Proteins of human uterosacral ligament connective tissue (1 to 218 of 873)

The uterosacral ligaments run from the cervix and upper vagina to the sacrum and help hold the uterus and vaginal apex in place. Damage to them contributes to pelvic organ prolapse, in which pelvic organs descend into or beyond the vagina. Here, ligament connective tissue from women with and without prolapse was pooled to describe which proteins the tissue contains.

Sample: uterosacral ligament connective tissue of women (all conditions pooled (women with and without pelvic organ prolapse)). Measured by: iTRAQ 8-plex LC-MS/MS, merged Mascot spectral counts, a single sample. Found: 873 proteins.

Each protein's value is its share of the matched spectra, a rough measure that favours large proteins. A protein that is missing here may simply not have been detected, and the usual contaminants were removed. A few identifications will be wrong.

- ALB, Albumin [P02768]  5.3%
- COL6A3, Collagen alpha-3(VI) chain [P12111]  3.9%
- MYH11, Myosin-11 [P35749]  3.3%
- FLNA, Filamin-A [P21333]  3.3%
- ACTA2, Actin, aortic smooth muscle [P62736]  2.9%
- HBB, Hemoglobin subunit beta [P68871]  1.6%
- COL14A1, Collagen alpha-1(XIV) chain [Q05707]  1.4%
- DES, Desmin [P17661]  1.3%
- HBA1, Hemoglobin subunit alpha [P69905]  1.3%
- VIM, Vimentin [P08670]  1.2%
- TAGLN, Transgelin [Q01995]  1.2%
- COL6A1, Collagen alpha-1(VI) chain [P12109]  1.1%
- MYH9, Myosin-9 [P35579]  1%
- ANXA2, Annexin A2 [P07355]  0.99%
- LUM, Lumican [P51884]  0.91%
- HSPG2, Basement membrane-specific heparan sulfate proteoglycan core protein [P98160]  0.9%
- ENSP00000331514.2, actin gamma 1  0.9%
- OGN, Mimecan [P20774]  0.9%
- IGHG1, Immunoglobulin heavy constant gamma 1 [P01857]  0.86%
- TLN1, Talin-1 [Q9Y490]  0.86%
- ENSP00000350667.4, tropomyosin 1  0.84%
- ACTN1, Alpha-actinin-1 [P12814]  0.79%
- PLEC, Plectin [Q15149]  0.75%
- PRELP, Prolargin [P51888]  0.75%
- VCL, Vinculin [P18206]  0.69%
- COL6A2, Collagen alpha-2(VI) chain [P12110]  0.67%
- TNXB, Tenascin-X [P22105]  0.65%
- GAPDH, Glyceraldehyde-3-phosphate dehydrogenase [P04406]  0.58%
- C3, Complement C3 [P01024]  0.58%
- TF, Serotransferrin [P02787]  0.56%
- AHNAK, Neuroblast differentiation-associated protein AHNAK [Q09666]  0.55%
- ENSP00000374777.2, immunoglobulin kappa constant  0.55%
- COL12A1, Collagen alpha-1(XII) chain [Q99715]  0.54%
- H4C1, Histone H4 [P62805]  0.53%
- FN1, Fibronectin [P02751]  0.51%
- ANXA6, Annexin A6 [P08133]  0.5%
- AOC3, Amine oxidase [copper-containing] 3 [Q16853]  0.49%
- DCN, Decorin [P07585]  0.47%
- LGALS1, Galectin-1 [P09382]  0.47%
- SPTAN1, Spectrin alpha chain, non-erythrocytic 1 [Q13813]  0.47%
- TUBA1A, Tubulin alpha-1A chain [Q71U36]  0.46%
- EHD2, EH domain-containing protein 2 [Q9NZN4]  0.45%
- BGN, Biglycan [P21810]  0.43%
- LMNA, Prelamin-A/C [P02545]  0.42%
- TUBB, Tubulin beta chain [P07437]  0.41%
- ANXA1, Annexin A1 [P04083]  0.41%
- COL1A1, Collagen alpha-1(I) chain [P02452]  0.41%
- ANXA5, Annexin A5 [P08758]  0.4%
- FLNC, Filamin-C [Q14315]  0.39%
- GSN, Gelsolin [P06396]  0.36%
- ATP5F1B, ATP synthase F(1) complex subunit beta, mitochondrial [P06576]  0.36%
- CNN1, Calponin-1 [P51911]  0.34%
- H2BC5, Histone H2B type 1-D [P58876]  0.34%
- ENSP00000293422.5, myosin light chain 6  0.33%
- APOA1, Apolipoprotein A-I [P02647]  0.33%
- DYNC1H1, Cytoplasmic dynein 1 heavy chain 1 [Q14204]  0.33%
- LAMB2, Laminin subunit beta-2 [P55268]  0.32%
- SPTBN1, Spectrin beta chain, non-erythrocytic 1 [Q01082]  0.31%
- COL1A2, Collagen alpha-2(I) chain [P08123]  0.3%
- HSPA1B, Heat shock 70 kDa protein 1B [P0DMV9]  0.29%
- FGB, Fibrinogen beta chain [P02675]  0.29%
- TPM2, Tropomyosin beta chain [P07951]  0.29%
- LAMC1, Laminin subunit gamma-1 [P11047]  0.29%
- ACTN4, Alpha-actinin-4 [O43707]  0.28%
- MYL9, Myosin regulatory light polypeptide 9 [P24844]  0.28%
- MYH10, Myosin-10 [P35580]  0.28%
- ENSP00000352834.5, myosin IC  0.27%
- CKB, Creatine kinase B-type [P12277]  0.26%
- ENSP00000345230.5, tropomyosin 4  0.26%
- PKM, Pyruvate kinase PKM [P14618]  0.26%
- PGK1, Phosphoglycerate kinase 1 [P00558]  0.26%
- YWHAZ, 14-3-3 protein zeta/delta [P63104]  0.25%
- CLTC, Clathrin heavy chain 1 [Q00610]  0.24%
- IGLC2, Immunoglobulin lambda constant 2 [P0DOY2]  0.24%
- A2M, Alpha-2-macroglobulin [P01023]  0.24%
- PGM5, Phosphoglucomutase-like protein 5 [Q15124]  0.23%
- ENO1, Alpha-enolase [P06733]  0.23%
- TNC, Tenascin [P24821]  0.23%
- ENSP00000369654.3, hemoglobin subunit delta  0.23%
- FGG, Fibrinogen gamma chain [P02679]  0.23%
- TGM2, Protein-glutamine gamma-glutamyltransferase 2 [P21980]  0.23%
- LAMA5, Laminin subunit alpha-5 [O15230]  0.23%
- SERPINA1, Alpha-1-antitrypsin [P01009]  0.23%
- IQGAP1, Ras GTPase-activating-like protein IQGAP1 [P46940]  0.22%
- PPIA, Peptidyl-prolyl cis-trans isomerase A [P62937]  0.22%
- ANXA4, Annexin A4 [P09525]  0.21%
- HSPA5, Endoplasmic reticulum chaperone BiP [P11021]  0.19%
- MYLK, Myosin light chain kinase, smooth muscle [Q15746]  0.19%
- MYL12A, Myosin regulatory light chain 12A [P19105]  0.19%
- IGHM, Immunoglobulin heavy constant mu [P01871]  0.19%
- P4HB, Protein disulfide-isomerase [P07237]  0.19%
- CA1, Carbonic anhydrase 1 [P00915]  0.18%
- IGHA1, Immunoglobulin heavy constant alpha 1 [P01876]  0.18%
- SLC4A1, Band 3 anion transport protein [P02730]  0.18%
- ADH1B, All-trans-retinol dehydrogenase [NAD(+)] ADH1B [P00325]  0.18%
- HADHA, Trifunctional enzyme subunit alpha, mitochondrial [P40939]  0.17%
- IGHG4, Immunoglobulin heavy constant gamma 4 [P01861]  0.17%
- S100A9, Protein S100-A9 [P06702]  0.17%
- HSP90AA1, Heat shock protein HSP 90-alpha [P07900]  0.17%
- APOB, Apolipoprotein B-100 [P04114]  0.17%
- LTF, Lactotransferrin [P02788]  0.17%
- DPYSL3, Dihydropyrimidinase-related protein 3 [Q14195]  0.17%
- ATP5F1A, ATP synthase F(1) complex subunit alpha, mitochondrial [P25705]  0.17%
- CAVIN1, Caveolae-associated protein 1 [Q6NZI2]  0.16%
- CPA3, Mast cell carboxypeptidase A [P15088]  0.16%
- LAMA4, Laminin subunit alpha-4 [Q16363]  0.16%
- NID1, Nidogen-1 [P14543]  0.16%
- FMOD, Fibromodulin [Q06828]  0.16%
- MSN, Moesin [P26038]  0.16%
- TGFBI, Transforming growth factor-beta-induced protein ig-h3 [Q15582]  0.16%
- H1-4, Histone H1.4 [P10412]  0.15%
- OLFML1, Olfactomedin-like protein 1 [Q6UWY5]  0.15%
- HSP90B1, Endoplasmin [P14625]  0.15%
- LMNB2, Lamin-B2 [Q03252]  0.15%
- SERPINA3, Alpha-1-antichymotrypsin [P01011]  0.15%
- PRKDC, DNA-dependent protein kinase catalytic subunit [P78527]  0.15%
- VDAC2, Non-selective voltage-gated ion channel VDAC2 [P45880]  0.15%
- ITGB1, Integrin beta-1 [P05556]  0.15%
- CALD1, Caldesmon [Q05682]  0.15%
- ENSP00000336927.5, aldolase, fructose-bisphosphate A  0.15%
- ENSP00000306361.3, fibrinogen alpha chain  0.15%
- PFN1, Profilin-1 [P07737]  0.14%
- HPX, Hemopexin [P02790]  0.14%
- HSPB1, Heat shock protein beta-1 [P04792]  0.14%
- ENSP00000357129.4, spectrin alpha, erythrocytic 1  0.14%
- FBN1, Fibrillin-1 [P35555]  0.14%
- SERPINC1, Antithrombin-III [P01008]  0.14%
- SPTB, Spectrin beta chain, erythrocytic [P11277]  0.14%
- ASPN, Asporin [Q9BXN1]  0.14%
- HSPA8, Heat shock cognate 71 kDa protein [P11142]  0.14%
- TPI1, Triosephosphate isomerase [P60174]  0.13%
- VCP, Transitional endoplasmic reticulum ATPase [P55072]  0.13%
- DSTN, Destrin [P60981]  0.13%
- H2AX, Histone H2AX [P16104]  0.13%
- HP, Haptoglobin [P00738]  0.13%
- CAP1, Adenylyl cyclase-associated protein 1 [Q01518]  0.13%
- POSTN, Periostin [Q15063]  0.12%
- SOD3, Extracellular superoxide dismutase [Cu-Zn] [P08294]  0.12%
- YWHAE, 14-3-3 protein epsilon [P62258]  0.12%
- MPO, Myeloperoxidase [P05164]  0.12%
- PDIA3, Protein disulfide-isomerase A3 [P30101]  0.12%
- MYOF, Myoferlin [Q9NZM1]  0.12%
- FHL1, Four and a half LIM domains protein 1 [Q13642]  0.12%
- EEF2, Elongation factor 2 [P13639]  0.12%
- MDH2, Malate dehydrogenase, mitochondrial [P40926]  0.11%
- CSRP1, Cysteine and glycine-rich protein 1 [P21291]  0.11%
- S100A8, Protein S100-A8 [P05109]  0.11%
- TKT, Transketolase [P29401]  0.11%
- HSPD1, 60 kDa heat shock protein, mitochondrial [P10809]  0.11%
- RAP1B, Ras-related protein Rap-1b [P61224]  0.11%
- PDLIM7, PDZ and LIM domain protein 7 [Q9NR12]  0.11%
- SERPINF1, Pigment epithelium-derived factor [P36955]  0.11%
- CLU, Clusterin [P10909]  0.11%
- TAGLN2, Transgelin-2 [P37802]  0.11%
- ABI3BP, Target of Nesh-SH3 [Q7Z7G0]  0.11%
- MFAP4, Microfibril-associated glycoprotein 4 [P55083]  0.11%
- TINAGL1, Tubulointerstitial nephritis antigen-like [Q9GZM7]  0.11%
- GNB1, Guanine nucleotide-binding protein G(I)/G(S)/G(T) subunit beta-1 [P62873]  0.11%
- NID2, Nidogen-2 [Q14112]  0.11%
- PRDX1, Peroxiredoxin-1 [Q06830]  0.1%
- UTRN, Utrophin [P46939]  0.1%
- CFL1, Cofilin-1 [P23528]  0.1%
- MDH1, Malate dehydrogenase, cytoplasmic [P40925]  0.1%
- CFH, Complement factor H [P08603]  0.1%
- FERMT2, Fermitin family homolog 2 [Q96AC1]  0.1%
- SYNM, Synemin [O15061]  0.1%
- ILK, Scaffold protein ILK [Q13418]  0.1%
- RPN1, Dolichyl-diphosphooligosaccharide--protein glycosyltransferase subunit 1 [P04843]  0.1%
- PRDX6, Peroxiredoxin-6 [P30041]  0.1%
- ANXA7, Annexin A7 [P20073]  0.1%
- PYGB, Glycogen phosphorylase, brain form [P11216]  0.1%
- LAMB1, Laminin subunit beta-1 [P07942]  0.1%
- VWF, von Willebrand factor [P04275]  0.099%
- ENSP00000371890.2, WD repeat domain 1  0.099%
- TPSAB1, Tryptase alpha/beta-1 [Q15661]  0.099%
- EMILIN1, EMILIN-1 [Q9Y6C2]  0.099%
- CP, Ceruloplasmin [P00450]  0.099%
- IDH2, Isocitrate dehydrogenase [NADP], mitochondrial [P48735]  0.099%
- DPT, Dermatopontin [Q07507]  0.099%
- FBLN1, Fibulin-1 [P23142]  0.094%
- CAV1, Caveolin-1 [Q03135]  0.094%
- VPS35, Vacuolar protein sorting-associated protein 35 [Q96QK1]  0.094%
- SLC25A4, ADP/ATP translocase 1 [P12235]  0.094%
- DMD, Dystrophin [P11532]  0.094%
- ENSP00000410815.1  0.094%
- XRCC6, X-ray repair cross-complementing protein 6 [P12956]  0.094%
- TNS1, Tensin-1 [Q9HBL0]  0.094%
- ESYT1, Extended synaptotagmin-1 [Q9BSJ8]  0.094%
- F13A1, Coagulation factor XIII A chain [P00488]  0.094%
- SORBS1, Sorbin and SH3 domain-containing protein 1 [Q9BX66]  0.094%
- RPS3, Small ribosomal subunit protein uS3 [P23396]  0.089%
- IGHG2, Immunoglobulin heavy constant gamma 2 [P01859]  0.089%
- COL18A1, Collagen alpha-1(XVIII) chain [P39060]  0.089%
- SYNPO2, Synaptopodin-2 [Q9UMS6]  0.089%
- VDAC1, Non-selective voltage-gated ion channel VDAC1 [P21796]  0.089%
- ACO2, Aconitate hydratase, mitochondrial [Q99798]  0.089%
- PPIB, Peptidyl-prolyl cis-trans isomerase B [P23284]  0.089%
- PRDX2, Peroxiredoxin-2 [P32119]  0.089%
- VDAC3, Non-selective voltage-gated ion channel VDAC3 [Q9Y277]  0.089%
- HK1, Hexokinase-1 [P19367]  0.085%
- ALDOC, Fructose-bisphosphate aldolase C [P09972]  0.085%
- ACTBL2, Beta-actin-like protein 2 [Q562R1]  0.085%
- UBA1, Ubiquitin-like modifier-activating enzyme 1 [P22314]  0.085%
- AEBP1, Adipocyte enhancer-binding protein 1 [Q8IUX7]  0.085%
- ATP2B4, Plasma membrane calcium-transporting ATPase 4 [P23634]  0.085%
- ACADVL, Very long-chain specific acyl-CoA dehydrogenase, mitochondrial [P49748]  0.085%
- GC, Vitamin D-binding protein [P02774]  0.085%
- RPS27A, Ubiquitin-ribosomal protein eS31 fusion protein [P62979]  0.085%
- TUBB4A, Tubulin beta-4A chain [P04350]  0.085%
- EEF1A1, Elongation factor 1-alpha 1 [P68104]  0.085%
- LDHA, L-lactate dehydrogenase A chain [P00338]  0.085%
- BLVRB, Flavin reductase (NADPH) [P30043]  0.085%
- MATN2, Matrilin-2 [O00339]  0.085%
- ORM1, Alpha-1-acid glycoprotein 1 [P02763]  0.085%
- ACTR3, Actin-related protein 3 [P61158]  0.085%
- PFKP, ATP-dependent 6-phosphofructokinase, platelet type [Q01813]  0.085%
- CRYAB, Alpha-crystallin B chain [P02511]  0.08%
- ENSP00000398661.1, sarcolemma associated protein  0.08%

Much of the list is extracellular matrix: collagen VI chains, collagens XII and XIV, tenascin-X, and small leucine-rich proteoglycans such as lumican, mimecan, prolargin, decorin and biglycan. Smooth muscle contractile proteins (myosin-11, smooth muscle actin, desmin, transgelin) rank high, showing that the ligament carries substantial smooth muscle. Albumin, haemoglobin chains, immunoglobulins and transferrin come from blood and interstitial fluid held in the tissue, and counting spectra tends to favour large proteins.